## Homo sapiens HSD17B2 (17-beta-hydroxysteroid dehydrogenase type 2)

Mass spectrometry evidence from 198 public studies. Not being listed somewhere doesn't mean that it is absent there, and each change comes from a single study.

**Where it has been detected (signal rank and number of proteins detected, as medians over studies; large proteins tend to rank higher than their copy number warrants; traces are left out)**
- NUGC-4 cells — rank 60 of 2300 (1 study)
- intestinal organoid monolayers (Homo sapiens with microbial community) — rank 100 of 6300 (1 study)
- jejunal enterocytes — rank 220 of 6200 (1 study)
- retinal pigment epithelium — rank 300 of 7100 (1 study)
- jejunal mucosa — rank 340 of 6400 (1 study)
- placental villi — rank 300 of 3200 (1 study)
- placental villi (Homo sapiens with Zika virus) — rank 310 of 3200 (1 study)
- intestinal epithelial cell monolayers — rank 540 of 5500 (1 study)
- anterior lens capsule — rank 580 of 5500 (1 study)
- iPSC-derived retinal pigment epithelium — rank 680 of 7600 (1 study)
- Huh7 cells (Homo sapiens with MERS coronavirus) — rank 650 of 6900 (1 study)
- iris — rank 420 of 2800 (1 study)
- pancreas — rank 670 of 6200 (3 studies, 600 to 2800)
- RMG-1 cells — rank 430 of 2500 (1 study)
- bile duct — rank 620 of 4600 (1 study)
- liver — rank 630 of 4700 (21 studies, middle half 510 to 970)
- hepatocytes — rank 560 of 3500 (7 studies, 380 to 1100)
- mammary xenograft tumor (Homo sapiens with Mus musculus) — rank 890 of 8300 (1 study)
- primary hepatocytes — rank 690 of 4900 (3 studies, 650 to 1000)
- duodenum — rank 370 of 1300 (2 studies, 350 to 400)
- ileal surface epithelium — rank 330 of 1100 (1 study)
- Huh7 cells (Homo sapiens with SARS coronavirus) — rank 840 of 6500 (1 study)
- placenta — rank 470 of 2000 (2 studies, 420 to 530)
- NUGC cells — rank 510 of 2200 (1 study)
- liver microtissues — rank 400 of 1300 (1 study)
- hepatocyte spheroids — rank 680 of 3200 (3 studies, 370 to 840)
- small intestine epithelium — rank 370 of 890 (1 study)
- Ewing sarcoma cells — rank 1200 of 7300 (1 study)
- liver spheroids — rank 880 of 3700 (2 studies, 610 to 1100)
- HepAD38 cells — rank 990 of 4400 (1 study)
- KM12L4a cells — rank 1100 of 5600 (1 study)
- dermal lymphatic endothelial cells — rank 1000 of 4600 (1 study)
- IGROV1 cells — rank 1100 of 5200 (1 study)
- Caco-2 cells — rank 1100 of 5200 (3 studies, 610 to 4700)
- limbal epithelial stem cells — rank 1000 of 4100 (1 study)
- blood outgrowth endothelial cells — rank 1500 of 8300 (1 study)
- colon goblet cells — rank 1300 of 6800 (1 study)
- placenta barrier model — rank 1400 of 7000 (1 study)
- metastatic pancreatic ductal adenocarcinoma tumor — rank 1400 of 7000 (1 study)
- HFFF-TERT fibroblasts (Homo sapiens with Human betaherpesvirus 5) — rank 1600 of 7800 (1 study)
- terminal ileum — rank 690 of 1500 (1 study)
- enteroids — rank 1400 of 6300 (1 study)
- cytotrophoblast progenitor cells — rank 1000 of 2900 (1 study)
- liver endothelial cells — rank 1700 of 8400 (1 study)
- urinary bladder — rank 1100 of 3100 (2 studies, 990 to 1100)
- ileum — rank 1200 of 3500 (1 study)
- MRC-5 cells — rank 1600 of 5900 (1 study)
- Hs 766T cells — rank 1000 of 2400 (2 studies, 910 to 1100)
- colon — rank 1400 of 4400 (5 studies, 1100 to 2100)
- KM12 cells — rank 1600 of 5500 (2 studies, 990 to 2200)
- intestine — rank 1100 of 2400 (2 studies, 990 to 1100)
- Huh7 cells — rank 1900 of 7400 (7 studies, 850 to 6400)
- colon mucosa — rank 1400 of 4200 (3 studies, 1200 to 1600)
- exocrine pancreas parenchyma — rank 1700 of 5900 (1 study)
- 3D intestinal model (Homo sapiens with Entamoeba histolytica) — rank 770 of 1200 (1 study)
- pancreatic tumor epithelium — rank 1200 of 3200 (1 study)
- jejunal enteroids — rank 1800 of 6700 (1 study)
- AsPC-1 cells — rank 1800 of 6700 (1 study)
- liver sinusoidal endothelial cells — rank 1900 of 6800 (1 study)
- pancreatic ductal adenocarcinoma xenograft (Homo sapiens with Mus musculus) — rank 1200 of 2800 (1 study)
- patient-derived tumoroids — rank 1900 of 6600 (1 study)
- embryoid bodies — rank 2300 of 9000 (1 study)
- nasal mucosa — rank 1500 of 4000 (1 study)
- Huh7 cells (Homo sapiens with Severe acute respiratory syndrome coronavirus 2) — rank 2100 of 7600 (1 study)
- ascending colon — rank 1100 of 2300 (1 study)
- colon organoids — rank 2100 of 7400 (1 study)
- exocrine pancreas — rank 1900 of 5800 (2 studies, 1700 to 2100)
- OKF6/TERT1 cells — rank 1600 of 4100 (1 study)
- HepG2 cells — rank 2100 of 7000 (16 studies, middle half 1600 to 2300)
- Huh1 cells — rank 1900 of 5900 (2 studies, 1400 to 2400)
- teratoma — rank 1500 of 3400 (1 study)
- MRC-5 cells (Homo sapiens with Simian adenovirus Y25 with Severe acute respiratory syndrome coronavirus 2) — rank 2000 of 5900 (1 study)
- H1944 cells — rank 1300 of 2700 (1 study)
- tumor pericytes — rank 2000 of 5600 (1 study)
- KM12C cells — rank 2200 of 6800 (1 study)
- pancreatic cancer cell lines — rank 1600 of 3500 (1 study)
- HT-29 cells — rank 2600 of 9100 (3 studies, 920 to 4700)
- C3A cells — rank 1600 of 3400 (1 study)
- pancreatic stroma — rank 2000 of 5300 (1 study)
- lung microvascular endothelial cells — rank 1900 of 4600 (1 study)
- PC-3 cells — rank 2300 of 6900 (7 studies, 390 to 5100)
- liver metastasis — rank 2400 of 7000 (1 study)
- D283 Med cells — rank 2900 of 9600 (1 study)
- gastric cancer cell lines — rank 2600 of 7500 (1 study)
- pancreatic tumor — rank 2700 of 8200 (2 studies, 2300 to 3100)
- hepatocyte-like cells — rank 1700 of 3300 (1 study)
- lentoid bodies — rank 2900 of 8700 (1 study)
- endothelial colony forming cells — rank 2800 of 8300 (1 study)
- N/TERT keratinocytes — rank 2100 of 4700 (1 study)
- internal thoracic artery endothelial cells — rank 1700 of 3000 (1 study)
- telencephalic organoids — rank 2500 of 5900 (1 study)
- SK-BR-3 cells — rank 1900 of 3200 (1 study)
- OE19 cells — rank 1900 of 3200 (1 study)
- Calu-3 cells — rank 2900 of 7400 (2 studies, 2600 to 3200)
- QH cells — rank 2000 of 3500 (1 study)
- pancreatic duct-like organoids — rank 2200 of 4200 (1 study)
- Huh-7 Lunet cells — rank 1800 of 2700 (1 study)
- MKN45 cells — rank 1700 of 2400 (1 study)
- Calu-3 cells (Homo sapiens with Severe acute respiratory syndrome coronavirus 2) — rank 3000 of 7500 (2 studies, 2800 to 3300)
- induced hepatocytes — rank 2800 of 5900 (1 study)
- esophagus — rank 2800 of 5800 (3 studies, 1400 to 3400)
- KM12SM cells — rank 3000 of 6700 (1 study)
- colorectal tumor — rank 3300 of 8000 (2 studies, 3100 to 3600)
- hepatic progenitor cells — rank 2200 of 3400 (1 study)
- ARPE-19 cells — rank 3500 of 8300 (1 study)
- pancreatic islets — rank 2900 of 5800 (2 studies, 1700 to 4200)
- honeycomb cyst airway — rank 2400 of 3500 (1 study)
- keratinocytes — rank 2500 of 4000 (1 study)
- choroid plexus organoids — rank 3200 of 6300 (1 study)
- iPSC-derived cortical neurons — rank 2800 of 4600 (1 study)
- BT-474 cells — rank 3100 of 5600 (1 study)
- 293T cells — rank 3700 of 7600 (1 study)
- 293T cells (Homo sapiens with Severe acute respiratory syndrome coronavirus 2) — rank 3700 of 7600 (1 study)
- dermal microvascular endothelial cells — rank 3500 of 6500 (1 study)
- Caco-2 cells (Homo sapiens with Severe acute respiratory syndrome coronavirus 2) — rank 3200 of 5200 (3 studies, 2300 to 4700)
- organotypic epidermis — rank 3600 of 6700 (1 study)
- MDA-MB-468 cells — rank 3600 of 6700 (3 studies, 2800 to 3700)
- HCCLM3 cells — rank 3500 of 5800 (1 study)
- transplanted colon organoids — rank 3100 of 4700 (1 study)
- proximal tubular epithelial cells — rank 3800 of 6400 (1 study)
- 22Rv1 cells — rank 3500 of 5200 (1 study)
- MCF10A cells — rank 4100 of 7400 (3 studies, 2000 to 4500)
- PNT1A cells — rank 3600 of 5300 (1 study)
- foreskin fibroblasts — rank 4600 of 9000 (1 study)
- Ewing sarcoma xenograft tumors (Homo sapiens with Mus musculus) — rank 3800 of 5600 (1 study)
- embryonic stem cells — rank 5000 of 9000 (1 study)
- pericytes — rank 4300 of 6500 (1 study)
- cardiac endothelial cells — rank 5000 of 8400 (1 study)
- MDA-MB-231 cells — rank 5400 of 9400 (1 study)
- H441 cells — rank 4900 of 7600 (1 study)
- cancer cell lines — rank 4600 of 6600 (1 study)
- SW480 cells — rank 4800 of 6900 (1 study)

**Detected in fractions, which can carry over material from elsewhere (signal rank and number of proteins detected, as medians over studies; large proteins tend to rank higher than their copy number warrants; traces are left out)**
- ARPE-19 cells, late endosomes — rank 48 of 2400 (1 study)
- ARPE-19 cells, early endosomes — rank 99 of 2600 (1 study)
- liver, microsomes — rank 260 of 3800 (1 study)
- Caco-2 cells, membranes — rank 340 of 2600 (1 study)
- RT4 cells, amyloid fraction — rank 310 of 1300 (1 study)
- placenta, extracellular matrix — rank 320 of 1100 (1 study)
- liver, low-speed pellet — rank 620 of 3600 (1 study)

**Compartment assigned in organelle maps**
- endoplasmic reticulum — MRC-5 cells, HFFF2 cells

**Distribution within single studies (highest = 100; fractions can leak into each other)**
- liver cancer cell lines 100, large intestine cancer cell lines 49, thyroid cancer cells 46, stomach cancer cell lines 41, down to urinary tract cancer cells 15
- HCC1187 cells 100, SK-BR-3 cells 76, HCC1937 cells 16, LCC2 cells 15, down to MCF7 cells 9
- SUM149PT cells 100, BT-20 cells 36, HCC1419 cells 13, CAL-51 cells 13, down to MCF7 cells 10
- MDA-MB-468 cells 100, SUM185PE cells 88, MDA-MB-453 cells 32, MDA-MB-231 cells 29, down to HCC2157 cells 20
- hepatocytes 100, Kupffer cells 12, liver sinusoidal endothelial cells 4
- embryoid bodies 100, foreskin fibroblasts 38, embryonic stem cells 31
- Caco-2 cells membranes 100
- NUGC cells 100, MKN cells 7
- fractions of trophectoderm stem cells: nanovesicles 100, whole 7
- HepG2 cells 100, SNU-182 cells 96, HuH-1 cells 66, Huh7 cells 20, down to Hep3B cells 8
- AsPC-1 cells 100, SW1990 cells 1
- IGROV1 cells 100
- terminal ileum 100, proximal colon 29, distal colon 15

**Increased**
- doxycycline-induced EWSR1-FLI1 knockdown vs untreated [human A673 Ewing sarcoma cells with doxycycline-inducible EWSR1-FLI1 shRNA]: 1.6× (n=3)
- differentiated cells vs stem cells [differentiated epithelial cells of human colon organoids grown in vitro vs stem cells of human colon organoids grown in vitro]: 6.6× (n=3)
- goblet cells vs stem cells [goblet cells of human colon organoids grown in vitro vs stem cells of human colon organoids grown in vitro]: 2.1× (n=3)
- IKKα knockout vs wild type [human colorectal cancer patient-derived organoid cells]: 8.4× (n=3)
- embryoid body differentiation vs undifferentiated stem cells [embryoid bodies differentiated from human H9 embryonic stem cells vs human H9 embryonic stem cells]: 3.2× (n=3)
- Barrett's esophagus vs normal esophagus [esophageal biopsies from humans]: 2× (n=5)
- neoplastic parenchyma vs histologically healthy acinar parenchyma [microdissected parenchymal regions of pancreas from pancreatic ductal adenocarcinoma patients]: 2.2× (n=9)
- NCGC-6782 (1 µM, 24 h) vs DMSO [human HT-1080 cells]: 2.3× (n=4)
- induced hepatocytes vs iPSCs, both control [induced hepatocytes differentiated from human iPSCs in culture vs human induced pluripotent stem cells]: quantified only in iHep control (n=5)
- day 14 of neuronal induction vs undifferentiated iPSCs [human iPSC-derived cells carrying doxycycline-inducible NGN2, cultured feeder-free]: quantified only in Day 14 neurons (n=3)
- day 11 of differentiation vs day 0 iPSCs [human Ff-I01 iPSCs differentiated into hepatocyte-like cells in 2D culture]: 1.9× (n=3)
- day 13 of differentiation vs day 0 iPSCs [human Ff-I01 iPSCs differentiated into hepatocyte-like cells in 2D culture]: 34× (n=3)
- day 17 of differentiation vs day 0 iPSCs [human Ff-I01 iPSCs differentiated into hepatocyte-like cells in 2D culture]: 240× (n=2)
- day 21 of differentiation vs day 0 iPSCs [human Ff-I01 iPSCs differentiated into hepatocyte-like cells in 2D culture]: 390× (n=3)
- basal-out suspension culture vs Matrigel culture, both in differentiation medium for 6 days [human jejunal enteroids derived from adult stem cells]: 15× (n=4)
- apical-out suspension culture vs Matrigel culture, both in differentiation medium for 6 days [human jejunal enteroids derived from adult stem cells]: 29× (n=4)
- alcohol-related cirrhosis vs healthy liver [RIPA-soluble protein fraction of human liver tissue]: 1.8× (n=11)
- TGF-β1 (10 days) vs untreated [human MCF10A cells]: 5.3× (n=2)
- doxycycline-induced EWSR1-FLI1 knockdown vs untreated [human MHH-ES-1 Ewing sarcoma cells with doxycycline-inducible EWSR1-FLI1 shRNA]: 2.4× (n=3)
- PC3 prostate cancer cells vs benign RWPE-1 cells, both in MEM [human PC3 prostate cancer cells vs human RWPE-1 benign prostate epithelial cells]: quantified only in PC3 (n=3)
- doxycycline-induced EWSR1-FLI1 knockdown vs untreated [human RD-ES Ewing sarcoma cells with doxycycline-inducible EWSR1-FLI1 shRNA]: 1.9× (n=3)
- stage T2-T3 grade 3 vs stage Ta grade 1 tumours [urothelial bladder cancer tissue from patients]: 2.2× (n=6)
- aging vs control [human WI-38 fibroblast cells]: 4.2×

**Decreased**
- Crohn's disease affected area vs control [ascending colon biopsies from pediatric patients]: 2.6× (n=32)
- ulcerative colitis affected area vs control [ascending colon biopsies from pediatric patients]: 3.5× (n=30)
- 3D culture vs 2D culture [human C3A hepatocellular carcinoma cells]: 1.6× (n=3)
- alpha variant SARS-CoV-2 (3 days) vs not infected [human Calu-3 lung adenocarcinoma cells]: 1.4× (n=3)
- colon tumour vs non-tumour mucosa [extracellular vesicles isolated from the interstitium of human colon tissue]: 4.8× (n=10)
- primary colorectal cancer tumour vs normal colon tissue [formalin-fixed paraffin-embedded tissue from colorectal cancer patients]: 4.2× (n=16)
- primary colorectal carcinoma vs normal adjacent mucosa [colon tissue of patients with metastatic colorectal cancer]: 12× (n=4)
- colorectal cancer tumor vs adjacent normal tissue [colon tissue from colorectal cancer patients]: 2.5× (n=45)
- TGFB1 (10 ng/mL, 48 h) vs untreated [human HCCLM3 hepatocellular carcinoma cells]: 2× (n=3)
- HNF4A DNA-binding domain deletion vs wild type, at day 9 [hepatic progenitor cells (day 9 of differentiation) derived from human embryonic stem cells]: quantified only in Day 9 WT (n=4)
- HNF4A SUMO consensus motif mutant (K365R, D367A) vs wild type, at day 9 [hepatic progenitor cells (day 9 of differentiation) derived from human embryonic stem cells]: 2.5× (n=4)
- HNF4A DNA-binding domain deletion vs wild type, at day 16 [immature hepatocytes (day 16 of differentiation) derived from human embryonic stem cells]: quantified only in Day 16 WT (n=4)
- JMJD5 knockout vs wild type [human HepG2 cells]: 1.6× (n=3)
- 25 µM mitragynine (24 h) vs DMSO vehicle [human HT-29 colorectal adenocarcinoma cells]: 1.9× (n=5)
- 50 µM mitragynine (24 h) vs DMSO vehicle [human HT-29 colorectal adenocarcinoma cells]: 1.7× (n=5)
- ulcer edge vs paired non-involved tissue [ileal biopsies from patients with Crohn's disease]: 1.9× (n=8)
- Crohn's disease vs healthy control [intestinal biopsies (ileum or colon) from newly diagnosed, treatment-naive patients and healthy controls]: 2.3× (n=67)
- hepatocellular carcinoma tumor vs adjacent non-tumor tissue [liver tissue from patients with hepatocellular carcinoma]: 3.6× (n=124)
- hepatocellular carcinoma tumor vs matched adjacent non-tumor tissue [liver tissue of hepatocellular carcinoma patients]: 2.9× (n=8)
- lymphocyte-rich hepatocellular carcinoma vs adjacent normal tissue [formalin-fixed paraffin-embedded liver tissue from patients with hepatocellular carcinoma]: 1.5× (n=13)
- hepatocellular carcinoma tumor vs adjacent non-tumorous liver [immune cell-depleted cell pellets (tumor, hepatocyte and stromal cells) from liver tissue of patients with hepatocellular carcinoma]: 2.8× (n=29)
- severe alcohol-related hepatitis vs alcohol-related cirrhosis [RIPA-soluble protein fraction of human liver tissue]: 1.8× (n=12)
- baicalein vs control, both stimulated with TGF-β1 [human MRC-5 lung fibroblast cells]: 2.8× (n=3)
- day 60 vs day 40 [intact dorsal forebrain-enriched telencephalic organoids grown from human H9 embryonic stem cells]: 1.5× (n=3)
- hTERT and SV40 large and small T immortalization vs parental cells [human TIG-3 diploid fibroblasts and derived cell lines]: quantified only in Wild type (n=4)

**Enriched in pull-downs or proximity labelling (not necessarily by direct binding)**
- x-alk-IAA probe with UV vs without UV [neutravidin pull-downs of clicked probe-labeled proteins from human epithelial cancer cells]: 6.2× (n=4)

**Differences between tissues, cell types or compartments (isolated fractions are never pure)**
- blood outgrowth endothelial cells vs umbilical vein endothelial cells, both untreated [Homo sapiens]: 75× higher (n=3)
- milk fat globule membrane fraction vs intact milk fat globules [washed milk fat globules from human breast milk]: 2.5× higher (n=12)
- liver sinusoidal endothelial cells vs hepatocytes [Homo sapiens]: 23× lower (n=3)
- extruded nanovesicles vs whole cell lysate [Homo sapiens trophectoderm stem cells]: 12× higher (n=5)